# Mus musculus Cgrrf1, Cell growth regulator with RING finger domain protein 1

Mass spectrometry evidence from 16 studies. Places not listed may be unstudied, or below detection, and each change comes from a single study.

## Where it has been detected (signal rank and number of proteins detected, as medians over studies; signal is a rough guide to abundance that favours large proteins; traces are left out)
- gonadal white adipocytes: rank 1200 of 7600 (1 study)
- brown adipose tissue: rank 4600 of 7900 (1 study)
- hepatocytes: rank 4600 of 7100 (2 studies)
- liver: rank 5900 of 8900 (3 studies, 5600 to 6900)
- hepatoma cells: rank 5800 of 8600 (1 study)
- glomeruli: rank 6200 of 9700 (1 study)
- visceral adipose tissue: rank 6000 of 8700 (1 study)

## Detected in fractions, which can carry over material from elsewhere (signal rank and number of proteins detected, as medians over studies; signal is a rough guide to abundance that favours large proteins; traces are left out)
- liver, cytoplasm: rank 1400 of 6600 (1 study)

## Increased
- kidney of C57BL/6J mice; 4 weeks vs 1 week of age: 2.3× (n=10)
- mouse embryonic fibroblast (MEF) cells; osmotic stress (sucrose 450 mosm/L, 24 h) vs control medium, both mock transfected: 2.2× (n=5)
- pancreatic islets of female mice; beta-cell Vps41 knockout vs floxed control: 2.5× (n=3)
- subcutaneous white adipose tissue of male C57BL/6J mice; cold (5 °C) vs thermoneutral (30 °C), 3 weeks: 1.8× (n=5)

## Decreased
- splenic CD23+ B cells from mice, purified and stimulated in vitro; TLR9 ligand added vs none, in wild-type B cells stimulated with anti-IgM and anti-CD40: 1.3× (n=4)
- EpCAM+ colonic epithelial cells sorted from distal colon of C57BL/6 mice; wild-type C. rodentium-attached cells (6 dpi) vs uninfected: 1.3× (n=3)
- medium conditioned for 24 h by gonadal white adipose tissue adipocytes from high-fat-diet-fed mice; medium from Atg7 knockout adipocytes vs medium from wild type adipocytes, both on high-fat diet: 2.3× (n=4)